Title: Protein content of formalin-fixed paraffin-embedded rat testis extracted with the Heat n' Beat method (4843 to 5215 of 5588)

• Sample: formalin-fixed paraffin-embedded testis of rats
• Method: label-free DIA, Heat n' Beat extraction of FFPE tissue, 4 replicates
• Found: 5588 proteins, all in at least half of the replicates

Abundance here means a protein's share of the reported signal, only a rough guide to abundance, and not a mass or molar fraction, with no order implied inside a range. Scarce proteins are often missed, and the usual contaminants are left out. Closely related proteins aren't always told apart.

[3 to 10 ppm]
RIKEN cDNA 4930519F16 gene like (4930519F16Rikl); AABR07035501.1; Ig-like domain-containing protein (AABR07061001.1); Alpha-aminoadipic semialdehyde synthase, mitochondrial (Aass); Iron-sulfur clusters transporter ABCB7, mitochondrial (Abcb7); ATP-binding cassette, subfamily G (WHITE), member 3-like 4 (Abcg3l4); Lysophosphatidylserine lipase ABHD12 (Abhd12); Abl-interactor 2 (Abi2).
Acyl-CoA dehydrogenase family, member 10 (Acad10); Acyl-CoA thioesterase 4 (Acot4); Acyl-coenzyme A oxidase (Acox3); Activity-dependent neuroprotector homeobox protein (Adnp); ADP-dependent glucokinase (Adpgk); Aftiphilin (Aftph); AT hook, DNA binding motif, containing 1 (Ahdc1); A-kinase anchoring protein 9 (Akap9).
Aldehyde dehydrogenase (Aldh3b1); Protein AMBP (Ambp); Anaphase-promoting complex subunit 1 (Anapc1); Anapc7; Ankhd1; Ankyrin repeat and LEM domain-containing protein 2 (Ankle2); Ankyrin repeat and MYND domain-containing protein 2 (Ankmy2); Ankyrin repeat domain 45 (Ankrd45).
Ankyrin repeat domain 36 (Ankrd48); Anoctamin (Ano1); Apolipoprotein C-II (Apoc2); Rho GTPase-activating protein 18 (Arhgap18); Rho guanine nucleotide exchange factor 10 (Arhgef10); Rho guanine nucleotide exchange factor 28 (Arhgef28); AT-rich interaction domain 1A (Arid1a); Arsenite methyltransferase (As3mt).
Ankyrin repeat and SOCS box-containing 3 (Asb3); Activating signal cointegrator 1 complex subunit 1 (Ascc1); Activating signal cointegrator 1 complex subunit 3 (Ascc3); Serine-protein kinase ATM (Atm); Phospholipid-transporting ATPase (Atp11a); Vacuolar proton pump subunit B (Atp6v1b1); Copper-transporting ATPase 1 (Atp7a); Zinc-alpha-2-glycoprotein (Azgp1).
Beta-1,4-galactosyltransferase (B4galt5); Gamma-butyrobetaine dioxygenase (Bbox1); Breast cancer anti-estrogen resistance protein 1 (Bcar1); BH3-interacting domain death agonist (Bid); Integrator complex assembly factor BRAT1 (Brat1); Bromodomain-containing protein 2 (Brd2); Bromodomain containing 7 (Brd7); BTB (POZ) domain containing 1 (Btbd1).
Complement C4B (C4b); Complement component C8 beta chain (C8b); Carnosine N-methyltransferase (Carnmt1); Caspase 7 (Casp7); Caspase-9 (Casp9); CD48 antigen (Cd48); Cdc42 effector protein 2 (Cdc42ep2); Cyclin-dependent kinase 12 (Cdk12).
Cyclin-dependent kinase 4 inhibitor C (Cdkn2c); Chromodomain Y-like protein (Cdyl); hyaluronoglucosaminidase (Cemip2); Centromere protein P (Cenpp); Centrosomal protein 290 (Cep290); Coiled-coil domain containing 96 (Cfap184); Cytoskeleton associated protein 2 (Ckap2); Cmya5.
Consortin, connexin sorting protein (Cnst); Centriolin (Cntrl); Collagen alpha-1(XI) chain (Col11a1); Collagen type IV alpha 6 chain (Col4a6); COMM domain-containing protein 5 (Commd5); Cpm; Cysteine sulfinic acid decarboxylase (Csad); Cystatin 13 (Cst13).
Catenin alpha-2 (Ctnna2); Dipeptidyl peptidase 1 (Ctsc); Cathepsin S (Ctss); Cytochrome P450 20A1 (Cyp20a1); Cytochrome P450 4F1 (Cyp4f1); Disheveled-associated activator of morphogenesis 1 (Daam1); 5'-(N(7)-methylguanosine 5'-triphospho)-[mRNA] hydrolase (Dcp1b); RNA helicase (Ddx19b).
Peroxisomal 2,4-dienoyl-CoA reductase [(3E)-enoyl-CoA-producing] (Decr2); DENN domain containing 10 (Dennd10); ATP-dependent RNA helicase DHX8 (Dhx8); Dynein axonemal heavy chain 2 (Dnah2); DnaJ heat shock protein family (Hsp40) member B12 (Dnajb12); DnaJ homolog subfamily B member 9 (Dnajb9); DNA (cytosine-5)-methyltransferase 1 (Dnmt1); 2-(3-amino-3-carboxypropyl)histidine synthase subunit 2 (Dph2).
E3 ubiquitin-protein ligase (Dtx3l); Dual specificity protein phosphatase 23 (Dusp23); Ebna1bp2; Endothelin-converting enzyme 1 (Ece1); Enoyl-CoA delta isomerase 2 (Eci3); Eed; EF-hand calcium binding domain 14 (Efcab14); EF hand domain family, member B (Efhb).
Ephrin-B1 (Efnb1); Eif4b; Elongator complex protein 4 (Elp4); Endog; Ectonucleotide pyrophosphatase/phosphodiesterase family member 3 (Enpp3); ENSRNOG00000063656; ENSRNOG00000063829; Protein 4.1 (Epb41).
Endothelial cell-selective adhesion molecule (Esam); Ena/VASP-like protein (Evl); piRNA biogenesis protein EXD1 (Exd1); Exocyst complex component (Exoc6b); EZH inhibitory protein (Ezhip); FAS-associated death domain protein (Fadd); Fibrillin-2 (Fbn2); Fructose-1,6-bisphosphatase isozyme 2 (Fbp2).
Fbxw10; F-box and WD-40 domain protein 17 (Fbxw17); FERM domain containing kindlin 3 (Fermt3); Formin-binding protein 1 (Fnbp1); Formin binding protein 4 (Fnbp4); Folliculin interacting protein 1 (Fnip1); Ferric-chelate reductase 1 (Frrs1); Fibronectin type III and SPRY domain-containing protein 1 (Fsd1).
Fibrous sheath-interacting protein 1 (Fsip1); Alpha-ketoglutarate-dependent dioxygenase FTO (Fto); GDP-fucose protein O-fucosyltransferase 4 (Fut11); Polypeptide N-acetylgalactosaminyltransferase 1 (Galnt1); Polypeptide N-acetylgalactosaminyltransferase (Galnt2); Galactose-1-phosphate uridylyltransferase (Galt); Glycine cleavage system H protein, mitochondrial (Gcsh); Gem (nuclear organelle) associated protein 4 (Gemin4).
Vitamin K-dependent gamma-carboxylase (Ggcx); DNA replication complex GINS protein PSF3 (Gins3); Gap junction alpha-1 protein (Gja1); Glutaminase liver isoform, mitochondrial (Gls2); Golgi integral membrane protein 4 (Golim4); Glycerophosphocholine phosphodiesterase GPCPD1 (Gpcpd1); Beta-adrenergic receptor kinase 1 (Grk2); General transcription factor IIH subunit 1 (Gtf2h1).
General transcription factor 3C polypeptide 1 (Gtf3c1); General transcription factor IIIC subunit 4 (Gtf3c4); G-2 and S-phase expressed 1 (Gtse1); E3 ubiquitin-protein ligase HACE1 (Hace1); HAUS augmin like complex subunit 6 (Haus6); HEAT repeat containing 5A (Heatr5a); HEAT repeat-containing protein 5B (Heatr5b); Protein HEXIM1 (Hexim1).
Histidine-rich glycoprotein (Hrgl1); Heat shock 70 kDa protein 12A (Hspa12a); HSPB1-associated protein 1 (Hspbap1); Intercellular adhesion molecule 1 (Icam1); Inner centromere protein (Incenp); Inverted formin-2 (Inf2); Inpp1; Inositol hexakisphosphate kinase 1 (Ip6k1).
IQ domain-containing protein E (Iqce); Interferon regulatory factor 2 binding protein 2 (Irf2bp2); Probable E3 ubiquitin-protein ligase IRF2BPL (Irf2bpl); Immunity-related GTPase Q (Irgq); Ubiquitin-like protein ISG15 (Isg15); Integrin subunit alpha 7 (Itga7); Intersectin-1 (Itsn1); Intersectin 2 (Itsn2).
Bifunctional arginine demethylase and lysyl-hydroxylase JMJD6 (Jmjd6); Kelch repeat and BTB domain-containing protein 8 (Kbtbd8); Potassium channel tetramerization domain containing 14 (Kctd14); Lysine-specific demethylase (Kdm3a); Lysine-specific demethylase (Kdm3b); Lysine-specific demethylase 5B (Kdm5b); Kdsr; Centrosomal protein kizuna (Kiz).
Kinesin light chain 1 (Klc1); Kelch domain containing 4 (Klhdc4); leucine--tRNA ligase (Lars2); LIM domain-containing protein 1 (Limd1); Lysosomal acid lipase/cholesteryl ester hydrolase (Lipa); Lethal(2) giant larvae protein homolog 1 (Llgl1); LIM and cysteine-rich domains protein 1 (Lmcd1); LIM domain 7 (Lmo7).
non-specific serine/threonine protein kinase (Lmtk2); LOC120097801; Cancer/testis antigen 55-like (LOC120099287); Lysophosphatidylcholine acyltransferase 4 (Lpcat4); LSM14A mRNA processing body assembly factor (Lsm14a); E3 ubiquitin-protein ligase listerin (Ltn1); Leucine zipper protein 1 (Luzp1); MAGE family member A9 (Magea9).
Membrane-associated guanylate kinase, WW and PDZ domain-containing protein 3 (Magi3); RING-type E3 ubiquitin transferase (Marchf11); Muscleblind-like splicing regulator 1 (Mbnl1); Leukocyte receptor cluster member 4 (Mboat7); Malic enzyme (Me3); MTOR-associated protein MEAK7 (Meak7); Mediator of RNA polymerase II transcription subunit 1 (Med1); mRNA m(6)A methyltransferase (Mettl3).
[F-actin]-monooxygenase MICAL1 (Mical1); [F-actin]-monooxygenase MICAL2 (Mical2); MIER family member 3 (Mier3); Misshapen-like kinase 1 (Mink1); Meiotic nuclear division protein 1 homolog (Mnd1); Myelin protein zero-like 2 (Mpzl2); Large ribosomal subunit protein bL17m (Mrpl17); Mrpl27.
Large ribosomal subunit protein bL28m (Mrpl28); Small ribosomal subunit protein mS31 (Mrps31); Myocardin related transcription factor B (Mrtfb); phosphatidylinositol-3,5-bisphosphate 3-phosphatase (Mtmr1); Mtx3; Myeloid differentiation primary response protein MyD88 (Myd88); Unconventional myosin-Ie (Myo1e); H/ACA ribonucleoprotein complex non-core subunit NAF1 (Naf1).
RNA cytidine acetyltransferase (Nat10); Non-SMC condensin I complex, subunit G (Ncapg); Nuclear receptor coactivator 2 (Ncoa2); Protein arginine methyltransferase NDUFAF7, mitochondrial (Ndufaf7); NADH dehydrogenase [ubiquinone] iron-sulfur protein 5 (Ndufs5); NEDD1 gamma-tubulin ring complex targeting factor (Nedd1); Nuclear transcription factor Y subunit gamma (Nfyc); Nipsnap homolog 3A (C. elegans) (Nipsnap3a).
N-myc (and STAT) interactor (Nmi); Nucleolar protein 6 (Nol6); NAD(P)H dehydrogenase [quinone] 1 (Nqo1); Nurim (Nrm); Oxysterol-binding protein (Osbpl3); Oxysterol-binding protein (Osbpl6); ubiquitinyl hydrolase 1 (Otud7b); Prolyl 3-hydroxylase 1 (P3h1).
Phosphoprotein associated with glycosphingolipid-enriched microdomains 1 (Pag1); Protein PALS1 (Pals1); Poly [ADP-ribose] polymerase (Parp3); InaD-like protein (Patj); Protocadherin 1 (Pcdh1); PCI domain-containing protein 2 (Pcid2); Peptide deformylase (Pdf); [Pyruvate dehydrogenase (acetyl-transferring)] kinase isozyme 2, mitochondrial (Pdk2).
Peroxisomal membrane protein PEX13 (Pex13); Peroxisomal membrane protein PEX16 (Pex16); Protein-glucosylgalactosylhydroxylysine glucosidase (Pgghg); Peptidoglycan recognition protein 2 (Pglyrp2); Phosphorylase b kinase regulatory subunit (Phkb); Pleckstrin homology-like domain family B member 1 (Phldb1); Phosphatidylinositol 3-kinase catalytic subunit type 3 (Pik3c3); 1-phosphatidylinositol 4,5-bisphosphate phosphodiesterase beta-1 (Plcb1).
1-phosphatidylinositol 4,5-bisphosphate phosphodiesterase beta-4 (Plcb4); Phospholipid phosphatase 3 (Plpp3); PNKD metallo-beta-lactamase domain containing (Pnkd); RNA-binding protein PNO1 (Pno1); DNA polymerase iota (Poli); inorganic diphosphatase (Ppa2); Protein phosphatase 1 regulatory subunit (Ppp1r12b); Ppp1r21.
Protein phosphatase 1 regulatory subunit 37 (Ppp1r37); peptidylprolyl isomerase (Ppwd1); PRA1 family protein (Praf2); 5'-AMP-activated protein kinase catalytic subunit alpha-1 (Prkaa1); 5'-AMP-activated protein kinase subunit gamma-1 (Prkag1); Protein kinase C alpha type (Prkca); Prominin 1 (Prom1); Prpf18.
Peripherin (Prph); 26S proteasome non-ATPase regulatory subunit 10 (Psmd10); Receptor-type tyrosine-protein phosphatase F (Ptprf); Securin (Pttg1); Glycogen phosphorylase, liver form (Pygl); small monomeric GTPase (Rab37); Rab GTPase-binding effector protein 1 (Rabep1); Rac GTPase-activating protein 1 (Racgap1).
Ras-related protein Rap-2 (Rap2c); RNA-binding protein 10 (Rbm10); RNA binding motif 31, Y-linked (Rbm31y); RNA binding motif protein 6 (Rbm6); Rer1; Arginine-glutamic acid dipeptide repeats protein (Rere); Replication factor C subunit 1 (Rfc1); Rfk.
Ribosomal oxygenase 1 (Riox1); Regulator of microtubule dynamics protein 1 (Rmdn1); Regulator of microtubule dynamics protein 2 (Rmdn2); Ring finger protein 214 (Rnf214); Rho-associated protein kinase 1 (Rock1); Protein XRP2 (Rp2); Ribosomal protein S6 kinase (Rps6ka4); Serine/Arginine-related protein 53 (Rsrc1).
RT1-Bb; Sterile alpha motif domain containing 9 like (Samd9l); Sco1; Syndecan-4 (Sdc4); Succinate dehydrogenase cytochrome b560 subunit, mitochondrial (Sdhc); SEC14-like lipid binding 4 (Sec14l4); Selenoprotein M (Selenom); Thioredoxin reductase-like selenoprotein T (Selenot).
[histone H3]-lysine(4) N-methyltransferase (Setd1a); Vesicle transport protein (Sft2d3); Sphingosine-1-phosphate phosphatase 1 (Sgpp1); Serine/threonine-protein kinase SIK3 (Sik3); Solute carrier family 12 member 7 (Slc12a7); Solute carrier family 25 member 12 (Slc25a12); Mitochondrial glutamate carrier 2 (Slc25a18); Proton-coupled zinc antiporter SLC30A1 (Slc30a1).
Choline transporter-like protein 2 (Slc44a2); Sodium bicarbonate cotransporter 3 (Slc4a7); Sodium/hydrogen exchanger 1 (Slc9a1); Mothers against decapentaplegic homolog 4 (Smad4); SWI/SNF related, matrix associated, actin dependent regulator of chromatin, subfamily d, member 1 (Smarcd1); Single-pass membrane protein with coiled-coil domains 2 (Smco2); Smoothelin-like 2 (Smtnl2); Protein-lysine N-trimethyltransferase SMYD5 (Smyd5).
Vacuolar-sorting protein SNF8 (Snf8); Sorting nexin 7 (Snx7); Spermatogenesis associated 31 subfamily D, member 1B (Spata31d1b); Spermatogenesis associated 7 (Spata7); Sperm microtubule associated protein 2 (Spmap2); Steroid receptor RNA activator 1 (Sra1); Serine-rich single-pass membrane protein 1 (Ssmem1); Stat2.
Signal transducer and activator of transcription (Stat5b); Metalloreductase STEAP4 (Steap4); Syntaxin 16 (Stx16); Syntaxin-6 (Stx6); Synpo2; Translational activator of cytochrome c oxidase 1 (Taco1); TATA-box binding protein associated factor 15 (Taf15); Transcription activation suppressor (Tasor).
TBC1 domain family member 5 (Tbc1d5); Serine/threonine-protein kinase TBK1 (Tbk1); F-box-like/WD repeat-containing protein TBL1XR1 (Tbl1xr1); Telomeric repeat-binding factor (Terf1); Telomeric repeat-binding factor (Terf2); Testis expressed 10 (Tex10); Testis-expressed protein 44 (Tex44); Mitochondrial import inner membrane translocase subunit Tim10 B (Timm10b).
Mitochondrial import inner membrane translocase subunit Tim21 (Timm21); Transmembrane 9 superfamily member 1 (Tm9sf1); LRRG00120 (Tmed5); Tmed8; Tropomodulin-2 (Tmod2); dolichyl-phosphate-mannose--protein mannosyltransferase (Tmtc3); Transmembrane and ubiquitin-like domain-containing protein 1 (Tmub1); TP53-binding protein 1 (Tp53bp1).
Thiamin pyrophosphokinase 1 (Tpk1); Trappc9; E3 ubiquitin-protein ligase TRIM21 (Trim21); E3 ubiquitin/ISG15 ligase TRIM25 (Trim25); E3 ubiquitin-protein ligase TRIM56 (Trim56); Cdc42-interacting protein 4 (Trip10); Mitochondrial tRNA-specific 2-thiouridylase 1 (Trmu); Tetratricopeptide repeat protein 19, mitochondrial (Ttc19).
Tubulin gamma complex component 3 (Tubgcp3); Taxilin alpha (Txlna); Tymp; tRNA 4-demethylwyosine synthase (AdoMet-dependent) (Tyw1); UDP-glucose glycoprotein glucosyltransferase 2 (Uggt2); Uridine phosphorylase (Upp1); Ubiquitin carboxyl-terminal hydrolase (Usp26); Valine--tRNA ligase, mitochondrial (Vars2).
Vil1; Vitamin K epoxide reductase complex subunit 1-like protein 1 (Vkorc1l1); VPS35 endosomal protein-sorting factor-like (Vps35l); VPS50 subunit of EARP/GARPII complex (Vps50); Serine/threonine-protein kinase VRK3 (Vrk3); Wac; tryptophan--tRNA ligase (Wars2); WD repeat-containing protein 43 (Wdr43).
5'-deoxyribose-5-phosphate lyase Ku70 (Xrcc6); X-ray radiation resistance associated 1 (Xrra1); Protein YIPF3 (Yipf3); YTH domain-containing family protein (Ythdf1); Transcription factor YY2 (Yy1); Zinc finger CCCH-type containing 4 (Zc3h4); Zinc finger CCCH-type antiviral protein 1 (Zc3hav1); Zinc finger CCHC-type containing 13 (Zcchc13).
Zinc finger protein 318 (Zfp318); Zinc fingers and homeoboxes protein 3 (Zhx3); Zinc finger, MIZ-type containing 2 (Zmiz2); Zinc finger protein 830 (Znf830); Zinc finger, SWIM-type containing 8 (Zswim8).